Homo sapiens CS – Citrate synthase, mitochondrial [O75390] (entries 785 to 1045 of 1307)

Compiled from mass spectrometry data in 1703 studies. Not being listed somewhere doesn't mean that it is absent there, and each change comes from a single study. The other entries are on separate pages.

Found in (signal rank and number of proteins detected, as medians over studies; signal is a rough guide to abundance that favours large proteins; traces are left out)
- pleura  rank 780 of 5500 (1 study)
- ChiPS4 cells  rank 650 of 3900 (1 study)
- pancreatic ductal adenocarcinoma cells  rank 400 of 1400 (1 study)
- 3D bone model  rank 610 of 3300 (1 study)
- seminal vesicle  rank 450 of 1800 (1 study)
- gingiva  rank 400 of 1400 (1 study)
- BEAS-2B cells  rank 530 of 2500 (3 studies, 77 to 550)
- trigeminal ganglion  rank 510 of 2300 (1 study)
- telencephalic organoids  rank 830 of 5900 (1 study)
- cultured breast cell line  rank 900 of 6900 (1 study)
- NCI-H929 cells  rank 1000 of 8500 (1 study)
- RC-K8 cells  rank 960 of 7800 (1 study)
- glomeruli  rank 440 of 1600 (3 studies, 400 to 600)
- myoblasts (Homo sapiens with Zika virus)  rank 630 of 3300 (1 study)
- embryoid bodies  rank 940 of 7200 (1 study)
- saliva  rank 320 of 820 (7 studies, 270 to 580)
- peripheral nerve  rank 240 of 450 (1 study)
- iPSC-derived skeletal muscle cells  rank 380 of 1200 (1 study)
- vestibular schwannoma  rank 260 of 530 (1 study)
- iPSC-derived neural stem cells (Homo sapiens with Dengue virus)  rank 430 of 1500 (1 study)
- testis  rank 700 of 3900 (2 studies, 690 to 710)
- NCI-H1568 cells  rank 950 of 7200 (1 study)
- intervertebral disc  rank 420 of 1400 (1 study)
- NCH82 cells  rank 580 of 2600 (1 study)
- endometrial organoids  rank 370 of 1100 (1 study)
- stem cell-derived cerebral organoids  rank 850 of 5600 (1 study)
- spinal cord  rank 330 of 820 (1 study)
- glomerulus  rank 490 of 1800 (5 studies, 350 to 850)
- olfactory mucosa  rank 670 of 3300 (1 study)
- stratum corneum  rank 700 of 3500 (1 study)
- HCA2 fibroblasts  rank 520 of 2000 (1 study)
- OE33 cells  rank 800 of 4600 (2 studies, 280 to 1300)
- SaOS-2 cells  rank 870 of 5400 (2 studies, 420 to 1300)
- articular chondrocytes  rank 750 of 4000 (2 studies, 490 to 1000)
- brainstem organoids  rank 660 of 3000 (1 study)
- T-ALL cells  rank 840 of 4800 (2 studies, 330 to 1400)
- WM-266-4 cells  rank 610 of 2500 (1 study)
- RMG-1 cells  rank 620 of 2500 (1 study)
- fibroblastic foci  rank 550 of 2000 (2 studies, 520 to 580)
- arterial media  rank 320 of 670 (1 study)
- mature scar  rank 470 of 1400 (1 study)
- pancreatic tumor stroma  rank 540 of 1900 (1 study)
- MSTO-211H spheroids  rank 240 of 360 (1 study)
- sonicate fluid  rank 550 of 1900 (2 studies, 410 to 690)
- femoral artery  rank 770 of 3600 (1 study)
- melanoma tumor  rank 670 of 2700 (1 study)
- drain fluid  rank 490 of 1500 (1 study)
- oral squamous cell carcinoma tissue  rank 530 of 1700 (1 study)
- skeletal muscle organoids  rank 390 of 920 (1 study)
- thyroid  rank 570 of 1900 (3 studies, 250 to 610)
- upper respiratory tract swabs (Homo sapiens with Severe acute respiratory syndrome coronavirus 2)  rank 450 of 1200 (1 study)
- LN-18 cells  rank 620 of 2300 (1 study)
- JJN-3 cells  rank 1200 of 8400 (1 study)
- sural nerve  rank 400 of 920 (1 study)
- meningioma  rank 430 of 1100 (3 studies, 160 to 620)
- OCI-Ly1 cells  rank 1200 of 7900 (1 study)
- mesenchymal stem cells  rank 930 of 4800 (4 studies, 150 to 1700)
- NBL-S cells  rank 850 of 3900 (1 study)
- lung airway cells  rank 530 of 1500 (1 study)
- iPSC-derived neural stem cells  rank 530 of 1500 (1 study)
- intracranial artery  rank 280 of 420 (1 study)
- SiHa cells  rank 520 of 1400 (1 study)
- HK-2 cells (Homo sapiens with Severe acute respiratory syndrome coronavirus 2)  rank 910 of 4300 (1 study)
- appendix  rank 630 of 2000 (1 study)
- menstrual blood-derived mesenchymal stem cells  rank 500 of 1300 (1 study)
- alveoli  rank 530 of 1400 (1 study)
- SW480 and SW620 cells  rank 860 of 3700 (1 study)
- SK-N-SH cells (Homo sapiens with Severe acute respiratory syndrome coronavirus 2)  rank 970 of 4600 (1 study)
- nasal secretions  rank 530 of 1400 (1 study)
- vertebral bone marrow  rank 400 of 760 (1 study)
- QH cells  rank 880 of 3500 (1 study)
- synovial fibroblasts  rank 940 of 4100 (2 studies, 400 to 1500)
- uterosacral ligament  rank 440 of 870 (1 study)
- maternal-fetal contact region  rank 520 of 1200 (1 study)
- HEK293T cells (Homo sapiens with Human immunodeficiency virus 1)  rank 440 of 890 (1 study)
- cervical squamous cell carcinoma cells  rank 1200 of 6300 (1 study)
- iPSC-derived neural stem cells (Homo sapiens with Zika virus)  rank 580 of 1500 (1 study)
- neural retina  rank 420 of 810 (1 study)
- lymph node  rank 670 of 2000 (1 study)
- breast lobules  rank 450 of 900 (1 study)
- abdominal aorta  rank 370 of 600 (1 study)
- tubulointerstitium  rank 550 of 1300 (1 study)
- cerebellar white matter  rank 460 of 890 (1 study)
- iris  rank 810 of 2800 (1 study)
- SGBS preadipocytes  rank 790 of 2600 (1 study)
- medial ganglionic eminence  rank 430 of 760 (1 study)
- striatum  rank 460 of 840 (1 study)
- bone marrow stromal stem cells  rank 970 of 3700 (1 study)
- chorionic villi  rank 540 of 1100 (2 studies, 280 to 810)
- SUIT-2.028 cells  rank 680 of 1700 (1 study)
- lateral ganglionic eminence  rank 460 of 770 (1 study)
- endometrial stromal cells  rank 590 of 1300 (1 study)
- CHP-212 cells  rank 730 of 1900 (1 study)
- ocular surface  rank 680 of 1600 (1 study)
- OCI cells  rank 910 of 2900 (1 study)
- cartilage chondrocytes  rank 960 of 3100 (1 study)
- ABC-1 cells  rank 1000 of 3300 (1 study)
- subplate  rank 500 of 830 (1 study)
- NLF cells  rank 1000 of 3600 (1 study)
- 3D intestinal model  rank 590 of 1100 (1 study)
- VL-17A cells  rank 1400 of 6100 (1 study)
- epiretinal membrane  rank 620 of 1200 (1 study)
- RT-112 cells  rank 940 of 2600 (2 studies, 370 to 1500)
- blood  rank 1100 of 3400 (1 study)
- HEK293T cells (Homo sapiens with Human immunodeficiency virus 2)  rank 540 of 810 (1 study)
- metastatic pancreatic ductal adenocarcinoma tumor  rank 1600 of 7000 (1 study)
- tear fluid  rank 1000 of 2700 (4 studies, 690 to 1300)
- MD55A3 cells  rank 1700 of 7700 (1 study)
- intestine  rank 950 of 2400 (2 studies, 940 to 970)
- NCM460 cells  rank 740 of 1300 (1 study)
- surgical drain fluid  rank 860 of 1700 (1 study)
- embryo  rank 730 of 1200 (1 study)
- 3D intestinal model (Homo sapiens with Entamoeba histolytica)  rank 760 of 1200 (1 study)
- uterine fluid  rank 1100 of 2400 (1 study)
- mural thrombus  rank 950 of 1700 (1 study)
- infrarenal aorta  rank 1100 of 2300 (1 study)
- Patu-T cells  rank 1300 of 2800 (1 study)
- CHME3 cells  rank 1600 of 3800 (1 study)
- spleen  rank 1600 of 3200 (1 study)
- TIG-3 cells  rank 2400 of 6700 (1 study)
- lung microvascular endothelial cells  rank 2000 of 4600 (1 study)
- LM2 cells  rank 3100 of 7400 (1 study)
- low-grade serous ovarian cancer cells  rank 2200 of 3400 (1 study)
- RERF-LC-KJ cells  rank 2200 of 3300 (1 study)

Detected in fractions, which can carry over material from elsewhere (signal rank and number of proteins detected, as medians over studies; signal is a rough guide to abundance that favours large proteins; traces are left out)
- HAP1 cells, mitochondria  rank 14 of 2700 (1 study)
- HEK293T cells, mitochondria  rank 16 of 2800 (3 studies, 14 to 19)
- angular gyrus, Sarkosyl-soluble fraction  rank 23 of 4000 (1 study)
- retina, lysis buffer extract  rank 28 of 4400 (1 study)
- K562 cells, mitochondria soluble fraction  rank 20 of 2200 (1 study)
- K562 cells, mitochondria  rank 26 of 3100 (1 study)
- T47D cells, mitochondria  rank 23 of 2100 (1 study)
- SH-SY5Y cells, mitochondria  rank 31 of 3000 (1 study)
- HEK293 cells, mitochondria  rank 35 of 2900 (7 studies, 25 to 96)
- glioblastoma cells, mitochondria-associated membranes  rank 59 of 7500 (1 study)
- U2OS cells, mitochondrial membranes  rank 43 of 3600 (1 study)
- MOLM-13 cells, mitochondria  rank 34 of 2100 (1 study)
- adipocytes, mitochondria  rank 35 of 2000 (1 study)
- U2OS cells, mitochondria-enriched membranes  rank 49 of 3900 (1 study)
- substantia nigra, synaptosomes  rank 26 of 1100 (1 study)
- retina, RIPA buffer extract  rank 66 of 4600 (1 study)
- PC-3 cells, membranes  rank 69 of 4600 (1 study)
- HEK293 cells, soluble fraction  rank 73 of 4300 (1 study)
- U2OS cells, mitochondria  rank 52 of 2100 (1 study)
- HD-MB03 cells, nucleus  rank 58 of 2200 (1 study)
- IMR-90 cells, soluble fraction  rank 110 of 7100 (1 study)
- MDA-MB-231 cells, mitochondria  rank 64 of 2100 (1 study)
- umbilical vein endothelial cells, mitochondria  rank 76 of 2900 (1 study)
- cerebral cortex, synaptoneurosomes  rank 110 of 5400 (1 study)
- frontal cortex, aggregate-depleted supernatant  rank 61 of 1500 (1 study)
- MCF-12F cells, mitochondria  rank 71 of 2100 (1 study)
- HEK293F cells, microsomes  rank 93 of 3500 (1 study)
- fibroblasts, mitochondria  rank 78 of 2300 (1 study)
- skeletal muscle, mitochondria-enriched fraction  rank 57 of 1100 (1 study)
- LAPC-4 cells, extracellular vesicles  rank 130 of 5600 (1 study)
- white matter, extracellular vesicles  rank 110 of 3500 (1 study)
- MCF7 cells, nucleus  rank 60 of 980 (1 study)
- THP-1 cells, culture medium  rank 87 of 2000 (1 study)
- Caco-2 cells, culture medium  rank 88 of 2000 (1 study)
- liver, mitochondria  rank 46 of 520 (1 study)
- MCF7 cells, membrane and organelle fraction  rank 92 of 1800 (1 study)
- HCT116 cells, nucleus  rank 140 of 4100 (2 studies, 61 to 230)
- umbilical vein endothelial cells, mitochondria (Homo sapiens with Acinetobacter baumannii)  rank 120 of 2600 (1 study)
- induced pluripotent stem cells, mitochondria-enriched membranes  rank 140 of 3300 (1 study)
- kidney organoids, cellular fraction  rank 160 of 4100 (1 study)
- cerebral cortex, synaptosomes  rank 78 of 840 (1 study)
- activated naive B cells, organelles  rank 60 of 470 (1 study)
- MIA PaCa-2 cells, soluble fraction  rank 130 of 2000 (1 study)
- Brodmann area 39 cortex, sarkosyl-insoluble fraction  rank 99 of 1200 (1 study)
- iPSC-derived cortical neurons, insoluble fraction  rank 160 of 3200 (1 study)
- spinal cord, synaptoneurosomes  rank 220 of 5500 (1 study)
- foreskin fibroblasts, cytoplasm  rank 230 of 5900 (1 study)
- NCCIT cells, membranes  rank 180 of 3400 (1 study)
- brain, total lysate  rank 100 of 1100 (1 study)
- HEK293 cells, nucleoplasm  rank 190 of 3700 (2 studies, 25 to 360)
- iPSC-derived cardiac fibroblast matrix, decellularized extracellular matrix  rank 240 of 5700 (1 study)
- SiHa cells, cytoplasm  rank 150 of 2200 (1 study)
- C-33 A cells, cytoplasm  rank 160 of 2300 (1 study)
- fibroblasts, mitochondria-enriched membranes  rank 190 of 3100 (1 study)
- K562 cells, mitochondria insoluble fraction  rank 180 of 2700 (1 study)
- kidney organoids, extracellular matrix  rank 210 of 3500 (1 study)
- HepG2 cells, mitochondria  rank 140 of 1700 (1 study)
- DOK cells, migrasomes  rank 180 of 2300 (1 study)
- hippocampus, lysis buffer extract  rank 260 of 4300 (1 study)
- glomerulus, cellular fraction  rank 190 of 2300 (1 study)
- trophectoderm stem cells, nanovesicles  rank 180 of 2100 (1 study)
- HEK293F cells, cytoplasm  rank 320 of 5700 (1 study)
- SK-BR-3 cells, membranes  rank 210 of 2500 (1 study)
- LNCaP cells, extracellular vesicles  rank 260 of 3800 (1 study)
- brain white matter, myelin  rank 290 of 4600 (1 study)
- A549 cells, late endosomes (Homo sapiens with Influenza A virus)  rank 360 of 7200 (1 study)
- HUVEC, extracellular matrix deposit  rank 180 of 1700 (1 study)
- HEK293T cells, FUS droplets  rank 210 of 2400 (1 study)
- 16HBE14o- cells, microvesicles  rank 270 of 3800 (1 study)
- fetal cortex cerebroids, insoluble extracellular matrix fraction  rank 220 of 2500 (1 study)
- substantia nigra, neuromelanin granules  rank 190 of 1800 (1 study)
- kidney tubulointerstitium, cellular fraction  rank 200 of 2000 (1 study)
- lung, soluble fraction  rank 220 of 2300 (1 study)
- HEK293T cells, lysosomes  rank 240 of 2700 (1 study)
- MDA-MB-231 cells, membranes  rank 300 of 4300 (1 study)
- HUVEC, culture medium  rank 270 of 3100 (1 study)
- BEAS-2B cells, cytoplasm  rank 300 of 3800 (1 study)
- brain microvessels, microvessels  rank 210 of 1600 (1 study)
- omentum, extracellular matrix  rank 140 of 730 (1 study)
- HEK293T cells, mitoribosomes  rank 120 of 580 (1 study)
- metastatic melanoma tissue, extracellular vesicles  rank 410 of 6000 (1 study)
- pancreatic ductal adenocarcinoma cells, secretome  rank 290 of 3100 (1 study)
- BLaER1 cells, chromatin  rank 360 of 4800 (1 study)
- MCF-7 cells, extracellular vesicles  rank 190 of 1200 (2 studies, 95 to 280)
- angular gyrus, sarkosyl-insoluble fraction  rank 460 of 7500 (1 study)
- apoptotic bodies, extracellular vesicles  rank 250 of 2200 (1 study)
- fibroblasts, organelles  rank 440 of 6700 (1 study)
- HEK293 cells, exported nanoparticle-condensate complexes  rank 270 of 2500 (1 study)
- fetal cortex cerebroids, cellular CHAPS-soluble fraction  rank 280 of 2700 (1 study)
- brain, extracellular matrix  rank 190 of 1200 (1 study)
- MDA-MB-231 cells, nucleus  rank 370 of 4600 (1 study)
- PC-3 cells, extracellular vesicles  rank 340 of 3600 (1 study)
- K562 cells, NP-40-soluble fraction  rank 410 of 5400 (1 study)
- MIHA cells, extracellular vesicles  rank 240 of 1800 (1 study)
- skin, amyloid fibril extract  rank 240 of 1900 (1 study)
- HEK293 cells, nucleus  rank 200 of 1200 (1 study)
- U2OS cells, SDS-insoluble fraction  rank 180 of 1000 (1 study)
- gastric mucus, mucus  rank 180 of 970 (1 study)
- breast adipose tissue, extracellular vesicles  rank 280 of 2300 (1 study)
- A549 cells, early endosomes (Homo sapiens with Influenza A virus)  rank 520 of 7400 (1 study)
- cerebral cortex, sarkosyl-insoluble fraction  rank 260 of 1800 (1 study)
- blood plasma, extracellular vesicles  rank 310 of 2500 (3 studies, 140 to 460)
- fibroblasts, organelles (Homo sapiens with Murine respirovirus)  rank 500 of 6700 (1 study)
- HCT116 cells, cytoplasm  rank 340 of 3000 (2 studies, 230 to 440)
- substantia nigra pars compacta, neuromelanin granules  rank 210 of 1200 (1 study)
- frontal cortex, extracellular matrix  rank 190 of 900 (1 study)
- BEAS-2B cells, nucleus  rank 370 of 3600 (1 study)
- Caco-2 cells, membranes  rank 320 of 2600 (1 study)
- engineered vascular tissue, soluble extract  rank 560 of 8100 (1 study)
- virions (Zaire ebolavirus with Homo sapiens)  rank 360 of 3300 (1 study)
- skin, cellular extract  rank 250 of 1500 (1 study)
- frontal cortex, high-speed pellet  rank 210 of 1100 (1 study)
- brain microvascular endothelial cells, culture medium  rank 270 of 1700 (1 study)
- stomach, ultrafiltrate below 10 kDa  rank 270 of 1700 (1 study)
- MHCCLM3 cells, extracellular vesicles  rank 260 of 1500 (1 study)
- IMR-90 cells, lysosomes  rank 240 of 1300 (1 study)
- U2OS cells, nucleus  rank 380 of 3100 (1 study)
- SU-DHL-5 cells, chromatin  rank 400 of 3400 (1 study)
- prostate cancer cells, culture medium  rank 410 of 3600 (2 studies, 210 to 610)
- liver, low-speed pellet  rank 420 of 3600 (1 study)
- engineered vascular tissue, ECM-enriched extract (guanidine)  rank 640 of 7800 (1 study)
- HaCaT cells, culture medium  rank 190 of 660 (1 study)
- pancreatic cancer cell lines, nucleus  rank 390 of 2800 (1 study)
- subventricular zone, extracellular matrix  rank 200 of 700 (1 study)
- myeloma plasma cells, cell surface  rank 350 of 2000 (1 study)
- fibroblasts, nucleus  rank 630 of 6600 (1 study)
- HCT116 cells, mitochondria  rank 330 of 1900 (2 studies, 65 to 600)
- vascular smooth muscle cells, extracellular vesicles  rank 490 of 3900 (1 study)
- HPDE cells, culture medium  rank 350 of 2000 (1 study)
- bone marrow, extracellular vesicles  rank 250 of 950 (1 study)
- SK-N-BE(2)-C cells, plasma membrane  rank 560 of 4900 (1 study)
- Huh7 cells, cytoplasm  rank 610 of 5700 (1 study)
- glioblastoma cells, culture medium  rank 390 of 2300 (1 study)
- bronchial epithelial cells, mucus  rank 520 of 4000 (1 study)
- T128 cells, cell surface  rank 440 of 2800 (1 study)
- breast fibroblasts, extracellular vesicles  rank 360 of 1900 (1 study)
- prefrontal cortex, large extracellular vesicles  rank 270 of 1100 (1 study)